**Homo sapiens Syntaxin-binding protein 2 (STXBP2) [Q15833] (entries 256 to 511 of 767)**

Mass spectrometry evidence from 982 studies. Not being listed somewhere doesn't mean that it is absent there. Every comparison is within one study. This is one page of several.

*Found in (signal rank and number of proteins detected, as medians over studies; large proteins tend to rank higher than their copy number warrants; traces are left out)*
HBEC3-KT cells	no. 1500 of 4600 (1 study)
embryonic stem cells	no. 1900 of 7100 (6 studies, 1700 to 3300)
MDA-MB-468 cells	no. 1700 of 5600 (5 studies, 1200 to 2400)
HPAC cells	no. 1500 of 4300 (2 studies, 1300 to 1600)
T2 cells	no. 1500 of 4700 (1 study)
A549-hACE2 cells (Homo sapiens with Severe acute respiratory syndrome coronavirus 2)	no. 1800 of 6700 (1 study)
placenta	no. 900 of 1600 (3 studies, 880 to 1400)
DAOY cells	no. 1800 of 5900 (2 studies, 1300 to 2200)
ME-1 cells	no. 1700 of 5800 (1 study)
embryoid bodies	no. 2000 of 7200 (1 study)
UPMD2 cells	no. 1300 of 3200 (1 study)
D283 Med cells	no. 2300 of 9600 (1 study)
oral squamous cell carcinoma	no. 1600 of 4600 (1 study)
T47D cells	no. 1500 of 4300 (8 studies, middle half 1200 to 1700)
NCM460 cells	no. 850 of 1300 (1 study)
induced regulatory T cells	no. 1400 of 3500 (1 study)
B cells	no. 1600 of 4900 (2 studies, 1600 to 1700)
pancreatic neuroendocrine neoplasm	no. 2000 of 7000 (1 study)
induced pluripotent stem cells	no. 2000 of 7300 (17 studies, middle half 1800 to 2300)
KMS-34 cells	no. 1600 of 4700 (1 study)
activated CD4+ T cells	no. 1400 of 3400 (1 study)
pancreatic cancer cells	no. 1900 of 6300 (1 study)
LS174T cells	no. 1600 of 4700 (2 studies, 1400 to 1900)
amniotic fluid	no. 990 of 1700 (2 studies, 770 to 1200)
MM.1S cells	no. 1800 of 5600 (8 studies, middle half 1400 to 1900)
HaCaT cells (Homo sapiens with Human alphaherpesvirus 1)	no. 1800 of 5800 (1 study)
gingival crevicular fluid (Homo sapiens with microbial community)	no. 1200 of 2500 (1 study)
hematopoietic stem cells	no. 1400 of 3500 (1 study)
ovarian carcinoma	no. 1600 of 4400 (1 study)
Ewing sarcoma xenograft tumors (Homo sapiens with Mus musculus)	no. 1800 of 5600 (1 study)
HT-29 cells	no. 2000 of 7100 (6 studies, 1300 to 2800)
VL-17A cells	no. 1900 of 6100 (1 study)
alveoli	no. 900 of 1400 (1 study)
ARPE-19 cells	no. 2000 of 6600 (2 studies, 1500 to 2500)
HMy2.C1R cells	no. 2100 of 7700 (1 study)
jejunal enteroids	no. 2000 of 6700 (1 study)
SW1463 cells	no. 2300 of 8600 (1 study)
EGI-1 cells	no. 1900 of 5800 (1 study)
HK-2 cells	no. 1700 of 4600 (2 studies, 1300 to 2000)
choroid plexus organoids	no. 2000 of 6300 (1 study)
lymphoma cell lines	no. 2400 of 9100 (1 study)
granulosa cells	no. 1600 of 4000 (4 studies, 820 to 2100)
Huh7 cells (Homo sapiens with MERS coronavirus)	no. 2100 of 6900 (1 study)
bone marrow reticulocytes	no. 1000 of 1700 (1 study)
jejunal mucosa	no. 2000 of 6400 (1 study)
JHOC-5 cells	no. 2100 of 6900 (2 studies, 1800 to 2300)
skull	no. 1600 of 4200 (2 studies, 1600 to 1700)
giant cell tumor of bone cells	no. 2100 of 7000 (1 study)
SQ20B cells	no. 1400 of 3200 (1 study)
SW480 cells	no. 2100 of 6900 (7 studies, 1600 to 2300)
JJN-3 cells	no. 2300 of 8400 (1 study)
HepAD38 cells	no. 1700 of 4400 (1 study)
olfactory neuroepithelial cells	no. 1400 of 2900 (1 study)
H441 cells	no. 2200 of 7600 (3 studies, 1300 to 2500)
colon organoids	no. 1500 of 3300 (3 studies, 1200 to 2000)
MCF-7 cells	no. 1700 of 4600 (30 studies, middle half 1500 to 2200)
MDA-MB-231 cells	no. 1800 of 4700 (29 studies, middle half 1300 to 2000)
HCT-15 cells	no. 2000 of 5900 (2 studies, 350 to 3600)
breast tumor	no. 1600 of 4100 (7 studies, 600 to 2000)
regulatory T cells	no. 1400 of 3100 (1 study)
AML cells	no. 2000 of 6000 (3 studies, 1700 to 2300)
OKF6/TERT1 cells	no. 1700 of 4100 (1 study)
pancreatic ductal adenocarcinoma xenograft (Homo sapiens with Mus musculus)	no. 1400 of 2800 (1 study)
tear fluid	no. 1400 of 3100 (4 studies, 1100 to 1700)
pancreatic β-like cell spheroids	no. 1300 of 2400 (1 study)
HEL cells	no. 1900 of 5500 (1 study)
keratinocytes	no. 1700 of 4100 (6 studies, 870 to 2300)
lung adenocarcinoma cells	no. 2200 of 7100 (2 studies, 1600 to 2800)
rectal cancer	no. 1700 of 4000 (1 study)
RS4;11 cells	no. 2000 of 5800 (1 study)
Kasumi-1 cells	no. 1800 of 4500 (3 studies, 1100 to 2000)
lentoid bodies	no. 2500 of 8700 (1 study)
SW480 and SW620 cells	no. 1600 of 3700 (1 study)
ileum	no. 1600 of 3500 (1 study)
endothelial colony forming cells	no. 2400 of 8300 (1 study)
HCC1937 cells	no. 1700 of 4100 (1 study)
oral squamous cell carcinoma tissue	no. 1100 of 1700 (1 study)
stem cell-derived cerebral organoids	no. 2000 of 5600 (1 study)
OVCAR-3 cells	no. 2500 of 8700 (2 studies, 1800 to 3200)
trophectoderm-like cells	no. 2500 of 8600 (1 study)
AMO-1 cells	no. 1900 of 5300 (1 study)
OMM2.3 cells	no. 1500 of 3300 (1 study)
SK-MEL-2 cells	no. 2400 of 8000 (1 study)
colon mucosa	no. 1700 of 3700 (4 studies, 1600 to 1800)
SK-BR-3 cells	no. 2000 of 5600 (1 study)
infected red blood cells (Plasmodium falciparum with Homo sapiens)	no. 1200 of 1900 (1 study)
carotid atherosclerotic plaque	no. 1800 of 4400 (1 study)
NT2-D1 cells	no. 1900 of 4800 (1 study)
lung alveoli	no. 1100 of 1700 (1 study)
N/TERT-1 keratinocytes	no. 2300 of 6900 (1 study)
skull bone marrow	no. 1800 of 4300 (1 study)
OE33 cells	no. 1900 of 4600 (2 studies, 1800 to 2000)
conventional CD4+ T cells	no. 1500 of 3000 (1 study)
A673 cells	no. 2100 of 5900 (2 studies, 2100 to 2200)
Merkel cell carcinoma xenograft tumor (Homo sapiens with Mus musculus)	no. 2900 of 11000 (1 study)
U937 cells	no. 1900 of 4900 (5 studies, 1500 to 3500)
SNU-423 cells	no. 2300 of 6600 (1 study)
limbal epithelial stem cells	no. 1800 of 4100 (1 study)
chronic lymphocytic leukemia cells	no. 1700 of 3800 (3 studies, 1200 to 1900)
thymus	no. 1500 of 3100 (1 study)
iPSC-derived neurons	no. 2300 of 6900 (3 studies, 1200 to 2800)
HSB-2 cells	no. 1600 of 3300 (1 study)
451Lu cells	no. 1800 of 4000 (1 study)
Ramos cells	no. 2100 of 5500 (4 studies, 1700 to 2800)
liver spheroids	no. 2200 of 5900 (1 study)
mural thrombus	no. 1200 of 1700 (1 study)
exocrine pancreas	no. 2200 of 5800 (2 studies, 2000 to 2300)
colorectal adenoma	no. 2100 of 5200 (2 studies, 2000 to 2200)
PC-3 and PC-3M cells	no. 1500 of 2600 (1 study)
H1975 cells	no. 1600 of 3000 (1 study)
brain	no. 2300 of 6300 (1 study)
MCF10A cells	no. 2200 of 6000 (8 studies, middle half 1600 to 2700)
podocytes	no. 1600 of 2900 (1 study)
heart	no. 1900 of 4200 (1 study)
colon cancer cells	no. 2300 of 6100 (1 study)
urine	no. 1400 of 2200 (3 studies, 880 to 1500)
U2OS cells	no. 2200 of 5900 (16 studies, middle half 1900 to 2700)
LNCaP cells	no. 2300 of 6100 (6 studies, 1400 to 3700)
colorectal tumor	no. 1900 of 4000 (5 studies, 1300 to 3100)
naive T cells	no. 2200 of 5400 (1 study)
A549 cells	no. 2400 of 6700 (22 studies, middle half 2000 to 2700)
cholangiocytes	no. 2500 of 7500 (1 study)
CD3+ T cells	no. 1600 of 3100 (1 study)
SNU-C5 cells (Homo sapiens with Escherichia coli)	no. 2800 of 9100 (1 study)
HMC3 cells	no. 2600 of 8100 (2 studies, 1900 to 3400)
iPS cells	no. 1900 of 4300 (3 studies, 1900 to 3500)
melanoma	no. 2300 of 6100 (2 studies, 1700 to 2900)
skin	no. 2000 of 4700 (5 studies, 1700 to 3100)
RT-112 cells	no. 1500 of 2600 (2 studies, 1300 to 1800)
CD8+ T cells	no. 1600 of 2800 (2 studies, 1500 to 1700)
cardiac endothelial cells	no. 2800 of 8400 (1 study)
Ewing sarcoma cells	no. 2600 of 7300 (1 study)
urinary bladder	no. 2000 of 4600 (1 study)
dermal lymphatic endothelial cells	no. 2100 of 4600 (1 study)
fibroblasts (Homo sapiens with human cytomegalovirus)	no. 2500 of 6600 (1 study)
Capan-2 cells	no. 2100 of 4900 (1 study)
prostate cancer cells	no. 2600 of 7100 (3 studies, 920 to 3300)
H9 embryonic stem cells	no. 2100 of 4600 (1 study)
dental plaque (microbial community with Homo sapiens)	no. 1500 of 2500 (1 study)
A549 cells (Homo sapiens with Severe acute respiratory syndrome coronavirus 2)	no. 2300 of 5500 (2 studies, 2200 to 2400)
metastatic tumor	no. 1400 of 2100 (1 study)
MKN45 cells	no. 1500 of 2400 (1 study)
Huh7 cells (Homo sapiens with SARS coronavirus)	no. 2500 of 6500 (1 study)
WM239A cells	no. 2600 of 7200 (1 study)
transplanted colon organoids	no. 2100 of 4700 (1 study)
MCF7-TR cells	no. 1700 of 3100 (1 study)
SNU-C5 cells	no. 2800 of 8000 (1 study)
NCI-H838 cells	no. 1700 of 3100 (1 study)
SNU-387 cells	no. 2500 of 6300 (2 studies, 2100 to 2900)
cancer cell lines	no. 2600 of 6900 (2 studies, 950 to 4200)
22Rv1 cells	no. 2300 of 5200 (7 studies, 1200 to 2800)
triple-negative breast cancer cells	no. 1500 of 2300 (1 study)
SW620 cells	no. 2600 of 6800 (3 studies, 2400 to 3200)
HUVEC-CS cells	no. 2400 of 5900 (1 study)
NCI-H23 cells	no. 2500 of 6100 (2 studies, 2000 to 2900)
pancreatic stellate cells	no. 2100 of 4200 (1 study)
umbilical vein endothelial cells	no. 2400 of 5900 (3 studies, 1600 to 3500)
CHME3 cells	no. 2000 of 3800 (1 study)
HepG2 cells	no. 2500 of 6000 (20 studies, middle half 2100 to 2900)
PL45 cells	no. 1600 of 2500 (1 study)
iPSC-derived myoblasts	no. 2400 of 5700 (1 study)
Burkitt lymphoma tumor	no. 2200 of 4900 (1 study)
CaOV3 cells	no. 2300 of 5000 (1 study)
NCI-H2030 cells	no. 2600 of 6500 (2 studies, 2200 to 3000)
nasal epithelium ALI culture	no. 2100 of 4300 (1 study)
IGROV1 cells	no. 2300 of 5200 (1 study)
SK-HEP-1 cells	no. 2000 of 3600 (1 study)
OPM-2 cells	no. 2900 of 8100 (1 study)
iPSC-derived cardioids	no. 2200 of 4600 (1 study)
C3A cells	no. 1900 of 3400 (1 study)
exocrine pancreas parenchyma	no. 1600 of 2500 (1 study)
HEK293 cells	no. 2800 of 7100 (32 studies, middle half 2300 to 3700)
liver sinusoidal endothelial cells	no. 2700 of 6800 (1 study)
nasal epithelium ALI culture (Homo sapiens with Severe acute respiratory syndrome coronavirus 2)	no. 2200 of 4300 (1 study)
Flp-In T-REx 293 cells	no. 3000 of 8300 (1 study)
pancreas	no. 2600 of 6300 (2 studies, 2400 to 2900)
SCC13 cells	no. 2200 of 4400 (1 study)
anterior lens capsule	no. 2500 of 5500 (1 study)
fibroblastic foci	no. 1700 of 2700 (1 study)
BT-549 cells	no. 2800 of 7000 (3 studies, 2200 to 2800)
dermal microvascular endothelial cells	no. 2700 of 6700 (2 studies, 1200 to 4200)
H1944 cells	no. 1700 of 2700 (1 study)
SW48 cells	no. 2000 of 3400 (1 study)
esophageal epithelium	no. 1700 of 2500 (1 study)
urothelial tumor cells	no. 2100 of 3700 (1 study)
Huh7 cells (Homo sapiens with Severe acute respiratory syndrome coronavirus 2)	no. 2600 of 5900 (2 studies, 1500 to 3800)
MOLT-4 cells	no. 2700 of 6100 (1 study)
pancreatic cancer cell lines	no. 2000 of 3500 (1 study)
coronary artery smooth muscle cells	no. 2100 of 3800 (1 study)
HFFF-TERT fibroblasts (Homo sapiens with Human betaherpesvirus 5)	no. 2900 of 7000 (2 studies, 2000 to 3800)
QH cells	no. 2000 of 3500 (1 study)
A549-ACE2 cells (Homo sapiens with Severe acute respiratory syndrome coronavirus 2)	no. 2700 of 6000 (2 studies, 2500 to 2900)
KM12 cells	no. 2600 of 5500 (2 studies, 1800 to 3300)
liver endothelial cells	no. 3200 of 8400 (1 study)
thyroid gland	no. 2200 of 4100 (2 studies, 1900 to 2500)
cardiac organoids	no. 2800 of 6600 (1 study)
A549 cells (Homo sapiens with Influenza A virus)	no. 2900 of 7100 (4 studies, 2100 to 3100)
hESC-derived organoids	no. 3000 of 7200 (1 study)
A549-ACE2 cells	no. 2700 of 6000 (2 studies, 2500 to 3000)
SUM159PT cells	no. 2600 of 5600 (3 studies, 1700 to 3600)
Patu-T cells	no. 1800 of 2800 (1 study)
K029A cells	no. 2900 of 6600 (1 study)
intestine	no. 1800 of 2600 (1 study)
breast	no. 2900 of 6600 (2 studies, 1600 to 4200)
brain microvascular endothelial cells	no. 2500 of 4900 (5 studies, 1800 to 2800)
adrenal gland	no. 3000 of 6900 (2 studies, 2300 to 3600)
epithelial cells	no. 1900 of 2900 (1 study)
cancer-associated fibroblasts	no. 2800 of 6400 (1 study)
MDA-MB-415 cells	no. 2300 of 4000 (1 study)
CCRF-CEM cells	no. 2200 of 3600 (1 study)
pancreatic tumor epithelium	no. 2000 of 3200 (1 study)
T24 cells	no. 1900 of 3000 (3 studies, 1300 to 2400)
liver	no. 2500 of 4900 (15 studies, middle half 2100 to 2700)
RPTEC/TERT1 cells	no. 2100 of 3300 (2 studies, 1800 to 2400)
kidney endothelial cells	no. 3300 of 8500 (1 study)
stem cell-derived islets	no. 2500 of 4700 (1 study)
lung microvascular endothelial cells	no. 2400 of 4600 (1 study)
P12-ICHIKAWA cells	no. 2100 of 3300 (1 study)
kidney organoids	no. 2400 of 4200 (1 study)
Huh1 cells	no. 2800 of 5900 (2 studies, 2100 to 3400)
urothelial tumoroids	no. 2200 of 3800 (1 study)
iPSC-derived cardiomyocytes	no. 2900 of 6500 (3 studies, 2200 to 3000)
A549 cells (Homo sapiens with Human adenovirus C serotype 5)	no. 2700 of 5600 (1 study)
temporal artery	no. 2400 of 4200 (1 study)
fibroblasts (Homo sapiens with Human betaherpesvirus 5)	no. 3000 of 6900 (1 study)
PEER cells	no. 2100 of 3400 (1 study)
Hs 578T cells	no. 2700 of 5500 (1 study)
iPSC-derived endothelial cells	no. 3000 of 6700 (1 study)
lung endothelial cells	no. 3400 of 8500 (1 study)
ChiPS4 cells	no. 2300 of 3900 (1 study)
primary hepatocytes	no. 2700 of 5400 (2 studies, 2100 to 3300)
NIH:OVCAR-3 cells	no. 2600 of 4900 (1 study)
epidermis of skin equivalent	no. 2300 of 3700 (1 study)
iPSC-derived cardiac cells	no. 3100 of 6800 (1 study)
blood outgrowth endothelial cells	no. 3400 of 8300 (1 study)
HGEK-16 gingival keratinocytes (Homo sapiens with Aggregatibacter aphrophilus)	no. 2200 of 3300 (1 study)
cardiac microtissue	no. 2200 of 3300 (1 study)
pheochromocytoma cells	no. 2300 of 3600 (1 study)
iPSC-derived retinal pigment epithelium	no. 3300 of 7600 (1 study)
epidermal keratinocytes	no. 2200 of 3400 (2 studies, 2000 to 2500)
aortic endothelial cells	no. 3000 of 6100 (2 studies, 1700 to 4300)
EBC-1 cells	no. 3200 of 7100 (1 study)
HSC-6 cells	no. 2200 of 3200 (1 study)
JSQ-3 cells	no. 2200 of 3300 (1 study)
synovial membrane	no. 3200 of 7000 (1 study)
293T cells	no. 2800 of 5400 (2 studies, 2000 to 3700)
T-ALL cells	no. 3400 of 7500 (1 study)
H1299 cells	no. 3400 of 7500 (2 studies, 1900 to 4900)
OVSAHO cells	no. 2700 of 5000 (1 study)
HGEK-16 gingival keratinocytes (Homo sapiens with Aggregatibacter aphrophilus with Aggregatibacter actinomycetemcomitans)	no. 2200 of 3300 (1 study)
MDA-MB-231-LM2 cells	no. 2900 of 5600 (1 study)
RERF-LC-KJ cells	no. 2200 of 3300 (1 study)
A549-ACE2 cells (Homo sapiens with Severe acute respiratory syndrome-related coronavirus)	no. 3000 of 5700 (1 study)
PeTa cells	no. 2400 of 3700 (1 study)
bile duct	no. 2700 of 4600 (1 study)
hepatic stellate cells	no. 3200 of 6400 (1 study)